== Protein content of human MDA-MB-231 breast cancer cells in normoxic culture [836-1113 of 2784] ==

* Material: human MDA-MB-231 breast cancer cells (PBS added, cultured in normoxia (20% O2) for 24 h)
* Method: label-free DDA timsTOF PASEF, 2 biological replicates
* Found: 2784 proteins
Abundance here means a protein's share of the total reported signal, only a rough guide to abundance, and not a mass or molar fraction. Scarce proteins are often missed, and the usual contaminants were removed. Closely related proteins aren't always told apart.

836. Cytoplasmic FMR1-interacting protein 1 (CYFIP1) [Q7L576] — 120 ppm
837. Mitochondrial import receptor subunit TOM70 (TOMM70) [O94826] — 120 ppm
838. Desmoplakin (DSP) [P15924] — 120 ppm
839. Thioredoxin domain-containing protein 12 (TXNDC12) [O95881] — 120 ppm
840. Torsin-1A-interacting protein 2 (TOR1AIP2) [Q8NFQ8] — 120 ppm
841. Interferon-induced, double-stranded RNA-activated protein kinase (EIF2AK2) [P19525] — 120 ppm
842. ATPase family AAA domain-containing protein 3B (ATAD3B) [Q5T9A4] — 120 ppm
843. Eukaryotic translation initiation factor 4E (EIF4E) [P06730] — 120 ppm
844. Succinate--CoA ligase [GDP-forming] subunit beta, mitochondrial (SUCLG2) [Q96I99] — 120 ppm
845. Calpain-2 catalytic subunit (CAPN2) [P17655] — 120 ppm
846. Copper transport protein ATOX1 (ATOX1) [O00244] — 120 ppm
847. Peptidyl-prolyl cis-trans isomerase D (PPID) [Q08752] — 120 ppm
848. Cytoplasmic aconitate hydratase (ACO1) [P21399] — 120 ppm
849. Phosphatidylinositol-3-phosphatase SAC1 (SACM1L) [Q9NTJ5] — 120 ppm
850. 26S proteasome non-ATPase regulatory subunit 12 (PSMD12) [O00232] — 120 ppm
851. Complement component 1 Q subcomponent-binding protein, mitochondrial (C1QBP) [Q07021] — 120 ppm
852. Tyrosine-protein phosphatase non-receptor type 11 (PTPN11) [Q06124] — 120 ppm
853. SAFB-like transcription modulator (SLTM) [Q9NWH9] — 120 ppm
854. Ran GTPase-activating protein 1 (RANGAP1) [P46060] — 120 ppm
855. Cofilin-2 (CFL2) [Q9Y281] — 120 ppm
856. Proteasome activator complex subunit 3 (PSME3) [P61289] — 120 ppm
857. Glycerol-3-phosphate dehydrogenase, mitochondrial (GPD2) [P43304] — 120 ppm
858. Aladin (AAAS) [Q9NRG9] — 120 ppm
859. Pinin (PNN) [Q9H307] — 120 ppm
860. Thyroid hormone receptor-associated protein 3 (THRAP3) [Q9Y2W1] — 120 ppm
861. Drebrin (DBN1) [Q16643] — 120 ppm
862. Dolichol-phosphate mannosyltransferase subunit 3 (DPM3) [Q9P2X0] — 120 ppm
863. Histone H2A type 2-B (H2AC21) [Q8IUE6] — 120 ppm
864. F-actin-capping protein subunit beta (CAPZB) [P47756] — 110 ppm
865. Transmembrane emp24 domain-containing protein 9 (TMED9) [Q9BVK6] — 110 ppm
866. Ubiquitin thioesterase OTUB1 (OTUB1) [Q96FW1] — 110 ppm
867. DNA replication licensing factor MCM4 (MCM4) [P33991] — 110 ppm
868. Hsc70-interacting protein (ST13/ST13P4/ST13P5) [P50502] — 110 ppm
869. Testis-expressed protein 264 (TEX264) [Q9Y6I9] — 110 ppm
870. Cell growth-regulating nucleolar protein (LYAR) [Q9NX58] — 110 ppm
871. NADH dehydrogenase [ubiquinone] 1 beta subcomplex subunit 4 (NDUFB4) [O95168] — 110 ppm
872. Insulin-like growth factor 2 mRNA-binding protein 2 (IGF2BP2) [Q9Y6M1] — 110 ppm
873. WD repeat-containing protein 5 (WDR5) [P61964] — 110 ppm
874. U3 small nucleolar RNA-associated protein 4 homolog (UTP4) [Q969X6] — 110 ppm
875. U3 small nucleolar RNA-associated protein 15 homolog (UTP15) [Q8TED0] — 110 ppm
876. Septin-2 (SEPTIN2) [Q15019] — 110 ppm
877. Ras GTPase-activating protein-binding protein 2 (G3BP2) [Q9UN86] — 110 ppm
878. Protein NDRG1 (NDRG1) [Q92597] — 110 ppm
879. Splicing factor 3A subunit 1 (SF3A1) [Q15459] — 110 ppm
880. Bleomycin hydrolase (BLMH) [Q13867] — 110 ppm
881. Ribosome biogenesis protein BOP1 (BOP1) [Q14137] — 110 ppm
882. RNA-binding protein 39 (RBM39) [Q14498] — 110 ppm
883. WD repeat-containing protein 3 (WDR3) [Q9UNX4] — 110 ppm
884. Tubulin beta-3 chain (TUBB3) [Q13509] — 110 ppm
885. Adhesion G protein-coupled receptor E5 (ADGRE5) [P48960] — 110 ppm
886. ATP synthase F(0) complex subunit a (MT-ATP6) [P00846] — 110 ppm
887. Keratin, type I cytoskeletal 19 (KRT19) [P08727] — 110 ppm
888. Mitochondrial import inner membrane translocase subunit Tim9 (TIMM9) [Q9Y5J7] — 110 ppm
889. Mannose-P-dolichol utilization defect 1 protein (MPDU1) [O75352] — 110 ppm
890. Inositol monophosphatase 1 (IMPA1) [P29218] — 110 ppm
891. Casein kinase II subunit beta (CSNK2B) [P67870] — 110 ppm
892. RNA-binding protein EWS (EWSR1) [Q01844] — 110 ppm
893. Large ribosomal subunit protein bL12m (MRPL12) [P52815] — 110 ppm
894. UMP-CMP kinase (CMPK1) [P30085] — 110 ppm
895. Transcription intermediary factor 1-beta (TRIM28) [Q13263] — 110 ppm
896. Cleavage and polyadenylation specificity factor subunit 7 (CPSF7) [Q8N684] — 110 ppm
897. Constitutive coactivator of PPAR-gamma-like protein 1 (FAM120A) [Q9NZB2] — 110 ppm
898. Deoxycytidylate deaminase (DCTD) [P32321] — 110 ppm
899. Phenylalanine--tRNA ligase beta subunit (FARSB) [Q9NSD9] — 110 ppm
900. Coatomer subunit beta (COPB1) [P53618] — 110 ppm
901. Neutral amino acid transporter B(0) (SLC1A5) [Q15758] — 110 ppm
902. BolA-like protein 2 (BOLA2) [Q9H3K6] — 110 ppm
903. Protein transport protein Sec23A (SEC23A) [Q15436] — 110 ppm
904. Ras-related protein Rab-18 (RAB18) [Q9NP72] — 110 ppm
905. Aldo-keto reductase family 1 member C3 (AKR1C3) [P42330] — 110 ppm
906. Small nuclear ribonucleoprotein G (SNRPG/SNRPGP15) [P62308] — 110 ppm
907. NADH dehydrogenase [ubiquinone] 1 alpha subcomplex subunit 13 (NDUFA13) [Q9P0J0] — 110 ppm
908. Protein FAM162A (FAM162A) [Q96A26] — 110 ppm
909. Casein kinase II subunit alpha (CSNK2A1/CSNK2A3) [P68400] — 110 ppm
910. Enoyl-CoA hydratase, mitochondrial (ECHS1) [P30084] — 110 ppm
911. Jupiter microtubule associated homolog 1 (JPT1) [Q9UK76] — 110 ppm
912. CAAX prenyl protease 1 homolog (ZMPSTE24) [O75844] — 100 ppm
913. Acylamino-acid-releasing enzyme (APEH) [P13798] — 100 ppm
914. Kynureninase (KYNU) [Q16719] — 100 ppm
915. AP-1 complex subunit mu-1 (AP1M1) [Q9BXS5] — 100 ppm
916. Mannosyl-oligosaccharide glucosidase (MOGS) [Q13724] — 100 ppm
917. ATP-dependent RNA helicase DDX1 (DDX1) [Q92499] — 100 ppm
918. Glia maturation factor beta (GMFB) [P60983] — 100 ppm
919. Profilin-2 (PFN2) [P35080] — 100 ppm
920. CUB domain-containing protein 1 (CDCP1) [Q9H5V8] — 100 ppm
921. Mitochondrial inner membrane m-AAA protease component AFG3L2 (AFG3L2) [Q9Y4W6] — 100 ppm
922. CD9 antigen (CD9) [P21926] — 100 ppm
923. ATP-dependent RNA helicase DDX24 (DDX24) [Q9GZR7] — 100 ppm
924. RNA-binding protein 14 (RBM14) [Q96PK6] — 100 ppm
925. U5 small nuclear ribonucleoprotein 40 kDa protein (SNRNP40) [Q96DI7] — 100 ppm
926. Developmentally-regulated GTP-binding protein 1 (DRG1) [Q9Y295] — 100 ppm
927. Early endosome antigen 1 (EEA1) [Q15075] — 100 ppm
928. Dynamin-like GTPase OPA1, mitochondrial (OPA1) [O60313] — 100 ppm
929. Membrane-associated progesterone receptor component 2 (PGRMC2) [O15173] — 100 ppm
930. Apoptotic chromatin condensation inducer in the nucleus (ACIN1) [Q9UKV3] — 100 ppm
931. Aspartyl/asparaginyl beta-hydroxylase (ASPH) [Q12797] — 100 ppm
932. Protein THEM6 (THEM6) [Q8WUY1] — 100 ppm
933. ATP-binding cassette sub-family D member 3 (ABCD3) [P28288] — 100 ppm
934. Septin-7 (SEPTIN7) [Q16181] — 100 ppm
935. Large ribosomal subunit protein uL15m (MRPL15) [Q9P015] — 100 ppm
936. Eukaryotic peptide chain release factor GTP-binding subunit ERF3A (GSPT1) [P15170] — 100 ppm
937. N-acetyltaurine hydrolase (PTER) [Q96BW5] — 100 ppm
938. DnaJ homolog subfamily A member 2 (DNAJA2) [O60884] — 100 ppm
939. Methylosome protein WDR77 (WDR77) [Q9BQA1] — 100 ppm
940. Protein CutA (CUTA) [O60888] — 99 ppm
941. Actin-related protein 2/3 complex subunit 1A (ARPC1A) [Q92747] — 98 ppm
942. 3-hydroxyacyl-CoA dehydrogenase type-2 (HSD17B10) [Q99714] — 98 ppm
943. Eukaryotic translation initiation factor 3 subunit E (EIF3E) [P60228] — 98 ppm
944. ATP synthase F(1) complex subunit epsilon, mitochondrial (ATP5F1E/ATP5F1EP2) [P56381] — 98 ppm
945. Cathepsin D (CTSD) [P07339] — 97 ppm
946. Rho-related GTP-binding protein RhoG (RHOG) [P84095] — 97 ppm
947. 7-dehydrocholesterol reductase (DHCR7) [Q9UBM7] — 97 ppm
948. Eukaryotic translation initiation factor 3 subunit F (EIF3F) [O00303] — 97 ppm
949. Very-long-chain (3R)-3-hydroxyacyl-CoA dehydratase 3 (HACD3) [Q9P035] — 97 ppm
950. Activated RNA polymerase II transcriptional coactivator p15 (SUB1) [P53999] — 97 ppm
951. Sorting and assembly machinery component 50 homolog (SAMM50) [Q9Y512] — 96 ppm
952. Endothelial differentiation-related factor 1 (EDF1) [O60869] — 96 ppm
953. Treacle protein (TCOF1) [Q13428] — 96 ppm
954. WD40 repeat-containing protein SMU1 (SMU1) [Q2TAY7] — 95 ppm
955. Heterogeneous nuclear ribonucleoprotein U-like protein 2 (HNRNPUL2) [Q1KMD3] — 95 ppm
956. Succinate dehydrogenase [ubiquinone] iron-sulfur subunit, mitochondrial (SDHB) [P21912] — 95 ppm
957. Histone deacetylase 1 (HDAC1) [Q13547] — 95 ppm
958. Cysteine and histidine-rich domain-containing protein 1 (CHORDC1) [Q9UHD1] — 94 ppm
959. Zinc finger protein 638 (ZNF638) [Q14966] — 94 ppm
960. Dolichyl-diphosphooligosaccharide--protein glycosyltransferase subunit MAGT1 (MAGT1) [Q9H0U3] — 94 ppm
961. Galectin-3-binding protein (LGALS3BP) [Q08380] — 94 ppm
962. Leucine-rich repeat flightless-interacting protein 1 (LRRFIP1) [Q32MZ4] — 94 ppm
963. Mitochondrial adenyl nucleotide antiporter SLC25A24 (SLC25A24) [Q6NUK1] — 94 ppm
964. Amidophosphoribosyltransferase (PPAT) [Q06203] — 94 ppm
965. G-rich sequence factor 1 (GRSF1) [Q12849] — 94 ppm
966. Cellular tumor antigen p53 (TP53) [P04637] — 94 ppm
967. U4/U6 small nuclear ribonucleoprotein Prp4 (PRPF4) [O43172] — 94 ppm
968. Metastasis-associated protein MTA2 (MTA2) [O94776] — 94 ppm
969. Importin-5 (IPO5) [O00410] — 94 ppm
970. Multifunctional methyltransferase subunit TRM112-like protein (TRMT112) [Q9UI30] — 93 ppm
971. NADH dehydrogenase [ubiquinone] iron-sulfur protein 2, mitochondrial (NDUFS2) [O75306] — 93 ppm
972. PAT complex subunit CCDC47 (CCDC47) [Q96A33] — 93 ppm
973. Alpha-centractin (ACTR1A) [P61163] — 93 ppm
974. Large ribosomal subunit protein bL19m (MRPL19) [P49406] — 93 ppm
975. Signal peptidase complex catalytic subunit SEC11A (SEC11A) [P67812] — 93 ppm
976. DNA replication licensing factor MCM5 (MCM5) [P33992] — 93 ppm
977. mRNA turnover protein 4 homolog (MRTO4) [Q9UKD2] — 92 ppm
978. Leucine-rich repeat-containing protein 47 (LRRC47) [Q8N1G4] — 92 ppm
979. Rootletin (CROCC) [Q5TZA2] — 92 ppm
980. Guanine nucleotide-binding protein G(i) subunit alpha-3 (GNAI3) [P08754] — 91 ppm
981. Signal recognition particle receptor subunit alpha (SRPRA) [P08240] — 91 ppm
982. Caspase-3 (CASP3) [P42574] — 91 ppm
983. RNA-binding protein 3 (RBM3) [P98179] — 91 ppm
984. H/ACA ribonucleoprotein complex subunit DKC1 (DKC1) [O60832] — 91 ppm
985. Probable ATP-dependent RNA helicase DDX46 (DDX46) [Q7L014] — 90 ppm
986. N-alpha-acetyltransferase 15, NatA auxiliary subunit (NAA15) [Q9BXJ9] — 90 ppm
987. Adapter molecule crk (CRK) [P46108] — 90 ppm
988. BAG family molecular chaperone regulator 2 (BAG2) [O95816] — 90 ppm
989. NudC domain-containing protein 1 (NUDCD1) [Q96RS6] — 89 ppm
990. Nucleoside diphosphate kinase A (NME1) [P15531] — 89 ppm
991. Serine palmitoyltransferase 1 (SPTLC1) [O15269] — 89 ppm
992. CYFIP-related Rac1 interactor B (CYRIB) [Q9NUQ9] — 89 ppm
993. Growth factor receptor-bound protein 2 (GRB2) [P62993] — 89 ppm
994. Ribosomal protein uL30-like (RPL7L1) [Q6DKI1] — 89 ppm
995. Transmembrane protein 245 (TMEM245) [Q9H330] — 88 ppm, seen in 1 of 2
996. Palmitoyl-protein thioesterase ABHD10, mitochondrial (ABHD10) [Q9NUJ1] — 88 ppm
997. Coiled-coil domain-containing protein 124 (CCDC124) [Q96CT7] — 88 ppm
998. Protein mago nashi homolog 2 (MAGOHB/MAGOH) [Q96A72] — 87 ppm
999. Anamorsin (CIAPIN1) [Q6FI81] — 87 ppm
1000. 26S proteasome non-ATPase regulatory subunit 14 (PSMD14) [O00487] — 87 ppm
1001. Twinfilin-2 (TWF2) [Q6IBS0] — 87 ppm
1002. Kinesin-like protein KIF2A (KIF2A) [O00139] — 86 ppm
1003. Glutamine--fructose-6-phosphate aminotransferase [isomerizing] 1 (GFPT1) [Q06210] — 86 ppm
1004. Carbonyl reductase [NADPH] 3 (CBR3) [O75828] — 86 ppm
1005. Eukaryotic translation initiation factor 3 subunit H (EIF3H) [O15372] — 85 ppm
1006. Double-stranded RNA-binding protein Staufen homolog 1 (STAU1) [O95793] — 85 ppm
1007. Lysophosphatidylcholine acyltransferase 1 (LPCAT1) [Q8NF37] — 85 ppm
1008. Aldo-keto reductase family 1 member A1 (AKR1A1) [P14550] — 85 ppm
1009. Dolichyl-diphosphooligosaccharide--protein glycosyltransferase subunit STT3B (STT3B) [Q8TCJ2] — 85 ppm
1010. E3 ubiquitin/ISG15 ligase TRIM25 (TRIM25) [Q14258] — 85 ppm
1011. Clustered mitochondria protein homolog (CLUH) [O75153] — 84 ppm
1012. ATPase inhibitor, mitochondrial (ATP5IF1) [Q9UII2] — 84 ppm
1013. Cytoskeleton-associated protein 5 (CKAP5) [Q14008] — 84 ppm
1014. Sorbitol dehydrogenase (SORD) [Q00796] — 84 ppm
1015. Calpastatin (CAST) [P20810] — 84 ppm
1016. NSFL1 cofactor p47 (NSFL1C) [Q9UNZ2] — 84 ppm
1017. Na(+)/H(+) exchange regulatory cofactor NHE-RF1 (NHERF1) [O14745] — 84 ppm
1018. NIF3-like protein 1 (NIF3L1) [Q9GZT8] — 83 ppm
1019. RNA-splicing ligase RtcB homolog (RTCB) [Q9Y3I0] — 83 ppm
1020. Ras-related protein Rab-13 (RAB13) [P51153] — 83 ppm
1021. Hexokinase-2 (HK2) [P52789] — 83 ppm
1022. KRR1 small subunit processome component homolog (KRR1) [Q13601] — 83 ppm
1023. Small ribosomal subunit protein eS24 (RPS24) [P62847] — 83 ppm
1024. Methylosome subunit pICln (CLNS1A) [P54105] — 83 ppm
1025. Adenosine deaminase (ADA) [P00813] — 82 ppm
1026. Transcription factor BTF3 (BTF3) [P20290] — 82 ppm
1027. Serine/threonine-protein phosphatase 2A 55 kDa regulatory subunit B alpha isoform (PPP2R2A) [P63151] — 82 ppm
1028. Membrane-associated progesterone receptor component 1 (PGRMC1) [O00264] — 82 ppm
1029. Zinc finger CCCH domain-containing protein 15 (ZC3H15) [Q8WU90] — 82 ppm
1030. Guanine nucleotide-binding protein-like 3 (GNL3) [Q9BVP2] — 82 ppm
1031. Junction plakoglobin (JUP) [P14923] — 81 ppm
1032. Chromobox protein homolog 5 (CBX5) [P45973] — 81 ppm
1033. Splicing factor 1 (SF1) [Q15637] — 81 ppm
1034. Synaptogyrin-2 (SYNGR2) [O43760] — 81 ppm
1035. CUGBP Elav-like family member 1 (CELF1/CELF2) [Q92879] — 81 ppm
1036. Peptidyl-tRNA hydrolase 2, mitochondrial (PTRH2) [Q9Y3E5] — 81 ppm
1037. Protein SCO1 homolog, mitochondrial (SCO1) [O75880] — 81 ppm
1038. ER membrane protein complex subunit 1 (EMC1) [Q8N766] — 81 ppm
1039. Long-chain-fatty-acid--CoA ligase 5 (ACSL5) [Q9ULC5] — 80 ppm
1040. Src substrate cortactin (CTTN) [Q14247] — 80 ppm
1041. Vacuolar protein sorting-associated protein 35 (VPS35) [Q96QK1] — 80 ppm
1042. BOS complex subunit NOMO1 (NOMO1/NOMO3/NOMO2) [Q15155] — 80 ppm
1043. HLA class I histocompatibility antigen, C alpha chain (HLA-C) [P10321] — 80 ppm
1044. Low molecular weight phosphotyrosine protein phosphatase (ACP1) [P24666] — 80 ppm
1045. Aminoacyl tRNA synthase complex-interacting multifunctional protein 1 (AIMP1) [Q12904] — 80 ppm
1046. Large ribosomal subunit protein mL43 (MRPL43) [Q8N983] — 80 ppm
1047. WD repeat-containing protein 75 (WDR75) [Q8IWA0] — 80 ppm
1048. Prefoldin subunit 1 (PFDN1) [O60925] — 80 ppm
1049. Ubiquitin carboxyl-terminal hydrolase 5 (USP5) [P45974] — 80 ppm
1050. Eukaryotic peptide chain release factor subunit 1 (ETF1) [P62495] — 79 ppm
1051. Aldehyde dehydrogenase family 3 member A2 (ALDH3A2) [P51648] — 79 ppm
1052. 28 kDa heat- and acid-stable phosphoprotein (PDAP1) [Q13442] — 79 ppm
1053. Peptidyl-prolyl cis-trans isomerase FKBP3 (FKBP3) [Q00688] — 79 ppm
1054. Derlin-1 (DERL1) [Q9BUN8] — 79 ppm
1055. NAD-dependent malic enzyme, mitochondrial (ME2) [P23368] — 79 ppm
1056. Probable ATP-dependent RNA helicase DDX6 (DDX6) [P26196] — 79 ppm
1057. UTP--glucose-1-phosphate uridylyltransferase (UGP2) [Q16851] — 78 ppm
1058. RRP12-like protein (RRP12) [Q5JTH9] — 78 ppm
1059. PHD finger-like domain-containing protein 5A (PHF5A) [Q7RTV0] — 78 ppm
1060. NEDD8-conjugating enzyme Ubc12 (UBE2M) [P61081] — 78 ppm
1061. Large ribosomal subunit protein mL39 (MRPL39) [Q9NYK5] — 78 ppm
1062. ATP synthase F(0) complex subunit 8 (MT-ATP8) [P03928] — 78 ppm
1063. 3-ketoacyl-CoA thiolase, mitochondrial (ACAA2) [P42765] — 78 ppm
1064. Programmed cell death protein 5 (PDCD5) [O14737] — 78 ppm
1065. Equilibrative nucleobase transporter 1 (SLC43A3) [Q8NBI5] — 77 ppm
1066. Mitochondrial import inner membrane translocase subunit Tim8 A (TIMM8A) [O60220] — 77 ppm
1067. Astrocytic phosphoprotein PEA-15 (PEA15) [Q15121] — 77 ppm
1068. Translocation protein SEC63 homolog (SEC63) [Q9UGP8] — 77 ppm
1069. Outer mitochondrial transmembrane helix translocase (ATAD1) [Q8NBU5] — 77 ppm
1070. Delta(3,5)-Delta(2,4)-dienoyl-CoA isomerase, mitochondrial (ECH1) [Q13011] — 77 ppm
1071. Endoplasmic reticulum resident protein 44 (ERP44) [Q9BS26] — 77 ppm
1072. Cytochrome c oxidase assembly factor 3 homolog, mitochondrial (COA3) [Q9Y2R0] — 77 ppm
1073. Transformer-2 protein homolog alpha (TRA2A) [Q13595] — 76 ppm
1074. RNA-binding protein RO60 (RO60) [P10155] — 76 ppm
1075. Endoribonuclease LACTB2 (LACTB2) [Q53H82] — 76 ppm
1076. Cathepsin Z (CTSZ) [Q9UBR2] — 76 ppm
1077. NADH dehydrogenase [ubiquinone] iron-sulfur protein 6, mitochondrial (NDUFS6) [O75380] — 76 ppm
1078. Cell cycle and apoptosis regulator protein 2 (CCAR2) [Q8N163] — 76 ppm
1079. Electrogenic aspartate/glutamate antiporter SLC25A13, mitochondrial (SLC25A13) [Q9UJS0] — 76 ppm
1080. Probable ATP-dependent RNA helicase DDX47 (DDX47) [Q9H0S4] — 75 ppm
1081. General vesicular transport factor p115 (USO1) [O60763] — 75 ppm
1082. Angio-associated migratory cell protein (AAMP) [Q13685] — 75 ppm
1083. Large ribosomal subunit protein uL11m (MRPL11) [Q9Y3B7] — 75 ppm
1084. HEAT repeat-containing protein 1 (HEATR1) [Q9H583] — 74 ppm
1085. OCIA domain-containing protein 1 (OCIAD1) [Q9NX40] — 74 ppm
1086. High mobility group nucleosome-binding domain-containing protein 4 (HMGN4) [O00479] — 74 ppm
1087. SNW domain-containing protein 1 (SNW1) [Q13573] — 74 ppm
1088. LEM domain-containing protein 2 (LEMD2) [Q8NC56] — 74 ppm
1089. Cytochrome c oxidase subunit 7A2-like, mitochondrial (COX7A2L) [O14548] — 74 ppm
1090. Pre-rRNA-processing protein TSR1 homolog (TSR1) [Q2NL82] — 74 ppm
1091. Exosome complex component MTR3 (EXOSC6) [Q5RKV6] — 74 ppm
1092. Cold-inducible RNA-binding protein (CIRBP) [Q14011] — 73 ppm
1093. Protein arginine N-methyltransferase 5 (PRMT5) [O14744] — 73 ppm
1094. Heat shock protein 75 kDa, mitochondrial (TRAP1) [Q12931] — 73 ppm
1095. Condensin complex subunit 2 (NCAPH) [Q15003] — 73 ppm
1096. Xaa-Pro aminopeptidase 1 (XPNPEP1) [Q9NQW7] — 73 ppm
1097. Sequestosome-1 (SQSTM1) [Q13501] — 73 ppm
1098. Acetyl-CoA acetyltransferase, cytosolic (ACAT2) [Q9BWD1] — 72 ppm
1099. 3-hydroxyisobutyryl-CoA hydrolase, mitochondrial (HIBCH) [Q6NVY1] — 72 ppm
1100. Probable ATP-dependent RNA helicase DDX10 (DDX10) [Q13206] — 72 ppm
1101. Nuclear ubiquitous casein and cyclin-dependent kinase substrate 1 (NUCKS1) [Q9H1E3] — 72 ppm
1102. Annexin A4 (ANXA4) [P09525] — 72 ppm
1103. Prefoldin subunit 6 (PFDN6) [O15212] — 72 ppm
1104. Charged multivesicular body protein 4b (CHMP4B) [Q9H444] — 72 ppm
1105. Regulator of nonsense transcripts 1 (UPF1) [Q92900] — 72 ppm
1106. Exosome complex component RRP40 (EXOSC3) [Q9NQT5] — 72 ppm
1107. Vasodilator-stimulated phosphoprotein (VASP) [P50552] — 71 ppm
1108. Delta(24)-sterol reductase (DHCR24) [Q15392] — 71 ppm
1109. Serpin B6 (SERPINB6) [P35237] — 71 ppm
1110. Transmembrane 9 superfamily member 4 (TM9SF4) [Q92544] — 71 ppm
1111. REST corepressor 1 (RCOR1) [Q9UKL0] — 71 ppm
1112. NADH dehydrogenase [ubiquinone] 1 alpha subcomplex subunit 10, mitochondrial (NDUFA10) [O95299] — 71 ppm
1113. ATP synthase F(0) complex subunit g, mitochondrial (ATP5MG) [O75964] — 71 ppm